Title: N-Oleoyl ethanolamine

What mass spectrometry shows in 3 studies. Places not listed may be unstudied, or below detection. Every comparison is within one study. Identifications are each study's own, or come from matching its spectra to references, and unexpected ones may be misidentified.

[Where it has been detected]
feces (Homo sapiens) — 2 studies
cultured cells (Trypanosoma brucei brucei) — 1 study

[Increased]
MMV689028 (0.5 µM, 5 h) vs DMSO, in cultured bloodstream-form Trypanosoma brucei brucei strain 427 cells: 12× (n=4)